**Lipid profile of human oncocytic (Hürthle cell) thyroid tumors (reversed-phase LC-MS, positive mode)**

Frozen oncocytic (Hürthle cell) thyroid tumor specimens, a thyroid cancer type defined by mitochondria-rich cells with complex I mitochondrial DNA mutations, were homogenized and extracted with isopropanol. Reversed-phase positive-mode LC-MS resolves intact lipids by class and by total acyl carbons and double bonds.

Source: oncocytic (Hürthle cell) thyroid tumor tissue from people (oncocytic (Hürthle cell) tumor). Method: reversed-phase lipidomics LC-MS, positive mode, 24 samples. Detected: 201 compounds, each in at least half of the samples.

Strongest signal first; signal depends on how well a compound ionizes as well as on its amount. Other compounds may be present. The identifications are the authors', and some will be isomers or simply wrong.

{"rank": 1, "name": "PC 36:3"}
{"rank": 2, "name": "PC 36:4"}
{"rank": 3, "name": "PC 34:1"}
{"rank": 4, "name": "PC 34:2"}
{"rank": 5, "name": "PC 36:2"}
{"rank": 6, "name": "PC 38:4"}
{"rank": 7, "name": "PC 36:1"}
{"rank": 8, "name": "PC 32:0"}
{"rank": 9, "name": "PC 38:3"}
{"rank": 10, "name": "TG 52:3"}
{"rank": 11, "name": "TG 54:4"}
{"rank": 12, "name": "SM 34:1;O2"}
{"rank": 13, "name": "PE 38:4"}
{"rank": 14, "name": "TG 52:2"}
{"rank": 15, "name": "PE P-36:5"}
{"rank": 16, "name": "TG 54:3"}
{"rank": 17, "name": "PC O-36:5"}
{"rank": 18, "name": "CE 18:2"}
{"rank": 19, "name": "TG 54:5"}
{"rank": 20, "name": "PC P-38:4"}
{"rank": 21, "name": "PC 38:6"}
{"rank": 22, "name": "PC 32:1"}
{"rank": 23, "name": "PE P-38:5"}
{"rank": 24, "name": "PE 36:2"}
{"rank": 25, "name": "PC 34:0"}
{"rank": 26, "name": "TG 50:2"}
{"rank": 27, "name": "TG 50:1"}
{"rank": 28, "name": "PC 38:2"}
{"rank": 29, "name": "SM 38:1;O2"}
{"rank": 30, "name": "SM 40:1;O2"}
{"rank": 31, "name": "TG 56:5"}
{"rank": 32, "name": "PE 38:5"}
{"rank": 33, "name": "PE 38:2"}
{"rank": 34, "name": "PE 36:1"}
{"rank": 35, "name": "TG 54:2"}
{"rank": 36, "name": "SM with a 24:1 acyl chain"}
{"rank": 37, "name": "PC P-34:1"}
{"rank": 38, "name": "CE 18:1"}
{"rank": 39, "name": "PE P-38:6"}
{"rank": 40, "name": "PE P-36:4"}
{"rank": 41, "name": "TG 56:7"}
{"rank": 42, "name": "PE P-38:7"}
{"rank": 43, "name": "DG 36:2"}
{"rank": 44, "name": "CE 20:4"}
{"rank": 45, "name": "PC 34:3"}
{"rank": 46, "name": "PE 40:6"}
{"rank": 47, "name": "TG 52:1"}
{"rank": 48, "name": "TG 58:6"}
{"rank": 49, "name": "TG 56:4"}
{"rank": 50, "name": "TG 56:6"}
{"rank": 51, "name": "DG 34:1"}
{"rank": 52, "name": "PC 40:6"}
{"rank": 53, "name": "PE 36:3"}
{"rank": 54, "name": "PI 32:2"}
{"rank": 55, "name": "TG 50:3"}
{"rank": 56, "name": "PE 36:4"}
{"rank": 57, "name": "TG 58:7"}
{"rank": 58, "name": "DG 36:3"}
{"rank": 59, "name": "MG 18:0"}
{"rank": 60, "name": "SM with a 18:0 acyl chain"}
{"rank": 61, "name": "TG 56:8"}
{"rank": 62, "name": "TG 52:4"}
{"rank": 63, "name": "DG 36:0"}
{"rank": 64, "name": "SM with a 24:0 acyl chain"}
{"rank": 65, "name": "CE 20:3"}
{"rank": 66, "name": "PC O-38:6"}
{"rank": 67, "name": "DG 38:4"}
{"rank": 68, "name": "PC 30:0"}
{"rank": 69, "name": "TG 56:3"}
{"rank": 70, "name": "TG 58:9"}
{"rank": 71, "name": "TG 48:1"}
{"rank": 72, "name": "PE P-40:7"}
{"rank": 73, "name": "TG 54:6"}
{"rank": 74, "name": "TG 52:5"}
{"rank": 75, "name": "DG 34:2"}
{"rank": 76, "name": "PE 34:2"}
{"rank": 77, "name": "TG 48:0"}
{"rank": 78, "name": "TG 48:2"}
{"rank": 79, "name": "PC 40:9"}
{"rank": 80, "name": "Coenzyme Q10"}
{"rank": 81, "name": "TG 58:8"}
{"rank": 82, "name": "PC O-34:3"}
{"rank": 83, "name": "PE 36:0"}
{"rank": 84, "name": "TG 50:0"}
{"rank": 85, "name": "SM with a 22:1 acyl chain"}
{"rank": 86, "name": "PE 34:0"}
{"rank": 87, "name": "DG 36:1"}
{"rank": 88, "name": "PC P-38:7"}
{"rank": 89, "name": "TG 54:1"}
{"rank": 90, "name": "CE 22:6"}
{"rank": 91, "name": "TG 50:4"}
{"rank": 92, "name": "CE 18:3"}
{"rank": 93, "name": "PC P-34:2"}
{"rank": 94, "name": "PE P-34:2"}
{"rank": 95, "name": "TG 56:2"}
{"rank": 96, "name": "Cer 18:1;O2/16:0"}
{"rank": 97, "name": "PC O-36:2"}
{"rank": 98, "name": "TG 46:1"}
{"rank": 99, "name": "LPE 16:0"}
{"rank": 100, "name": "PC P-34:5"}
{"rank": 101, "name": "LPC 16:0"}
{"rank": 102, "name": "TG 46:0"}
{"rank": 103, "name": "Cer 18:1;O2/22:0"}
{"rank": 104, "name": "TG 51:2"}
{"rank": 105, "name": "PE P-36:3"}
{"rank": 106, "name": "CE 20:5"}
{"rank": 107, "name": "DG 38:5"}
{"rank": 108, "name": "DG 34:0"}
{"rank": 109, "name": "TG 54:7"}
{"rank": 110, "name": "TG 53:3"}
{"rank": 111, "name": "TG 48:3"}
{"rank": 112, "name": "CE 22:4"}
{"rank": 113, "name": "CE 16:0"}
{"rank": 114, "name": "TG 53:2"}
{"rank": 115, "name": "DG 32:0"}
{"rank": 116, "name": "Cer 18:1;O2/24:1"}
{"rank": 117, "name": "LPE 20:0"}
{"rank": 118, "name": "TG 58:10"}
{"rank": 119, "name": "TG 46:2"}
{"rank": 120, "name": "LPC 18:0"}
{"rank": 121, "name": "CE 16:1"}
{"rank": 122, "name": "PC 32:2"}
{"rank": 123, "name": "PE 38:6"}
{"rank": 124, "name": "PE P-34:3"}
{"rank": 125, "name": "TG 52:0"}
{"rank": 126, "name": "PE P-36:2"}
{"rank": 127, "name": "CE 22:5"}
{"rank": 128, "name": "PC P-36:3"}
{"rank": 129, "name": "TG 51:1"}
{"rank": 130, "name": "Cer 18:1;O2/24:0"}
{"rank": 131, "name": "TG 49:1"}
{"rank": 132, "name": "TG 51:3"}
{"rank": 133, "name": "TG 49:2"}
{"rank": 134, "name": "TG 52:6"}
{"rank": 135, "name": "TG 44:0"}
{"rank": 136, "name": "TG 47:1"}
{"rank": 137, "name": "SM with a 14:0 acyl chain"}
{"rank": 138, "name": "SM 34:2;O2"}
{"rank": 139, "name": "TG 50:5"}
{"rank": 140, "name": "TG 56:9"}
{"rank": 141, "name": "TG 44:1"}
{"rank": 142, "name": "TG 55:3"}
{"rank": 143, "name": "TG 56:1"}
{"rank": 144, "name": "CE 18:0"}
{"rank": 145, "name": "TG 48:4"}
{"rank": 146, "name": "Cholesterol"}
{"rank": 147, "name": "TG 47:2"}
{"rank": 148, "name": "SM with a 18:1 acyl chain"}
{"rank": 149, "name": "LPE 18:0"}
{"rank": 150, "name": "PC 34:4"}
{"rank": 151, "name": "TG 46:3"}
{"rank": 152, "name": "TG 55:2"}
{"rank": 153, "name": "TG 45:1"}
{"rank": 154, "name": "TG 44:2"}
{"rank": 155, "name": "TG 60:12"}
{"rank": 156, "name": "PC P-36:1"}
{"rank": 157, "name": "TG 49:3"}
{"rank": 158, "name": "DG 34:3"}
{"rank": 159, "name": "TG 42:0"}
{"rank": 160, "name": "TG 54:8"}
{"rank": 161, "name": "LPC 18:3"}
{"rank": 162, "name": "LPC 18:2"}
{"rank": 163, "name": "TG 51:0"}
{"rank": 164, "name": "DG 36:4"}
{"rank": 165, "name": "TG 45:0"}
{"rank": 166, "name": "LPC 20:4"}
{"rank": 167, "name": "TG 43:0"}
{"rank": 168, "name": "TG 47:0"}
{"rank": 169, "name": "LPC 18:1"}
{"rank": 170, "name": "TG 45:2"}
{"rank": 171, "name": "TG 52:7"}
{"rank": 172, "name": "TG 50:6"}
{"rank": 173, "name": "PC 30:1"}
{"rank": 174, "name": "LPE 20:4"}
{"rank": 175, "name": "Sphingosine"}
{"rank": 176, "name": "CE 14:0"}
{"rank": 177, "name": "DG 32:1"}
{"rank": 178, "name": "PS 36:2"}
{"rank": 179, "name": "TG 58:11"}
{"rank": 180, "name": "TG 46:4"}
{"rank": 181, "name": "TG 49:0"}
{"rank": 182, "name": "PE 32:1"}
{"rank": 183, "name": "PC P-36:5"}
{"rank": 184, "name": "TG 43:1"}
{"rank": 185, "name": "TG 48:5"}
{"rank": 186, "name": "LPE 22:6"}
{"rank": 187, "name": "7-Dehydrodesmosterol"}
{"rank": 188, "name": "Palmitoylethanolamide"}
{"rank": 189, "name": "DG 30:0"}
{"rank": 190, "name": "LPE 18:1"}
{"rank": 191, "name": "LPE 18:2"}
{"rank": 192, "name": "TG 41:0"}
{"rank": 193, "name": "PE 32:0"}
{"rank": 194, "name": "PC P-36:4"}
{"rank": 195, "name": "MG 16:1"}
{"rank": 196, "name": "TG 43:2"}
{"rank": 197, "name": "DG 32:2"}
{"rank": 198, "name": "N-Oleoylethanolamine"}
{"rank": 199, "name": "LPE 22:0"}
{"rank": 200, "name": "TG 45:3"}
{"rank": 201, "name": "MG 22:1"}

Phosphatidylcholines dominate, led by PC 36:3, PC 36:4 and PC 34:1. Triacylglycerols, cholesteryl esters, plasmalogen PE and sphingomyelins are well represented. Coenzyme Q10, the respiratory-chain electron carrier, is also detected.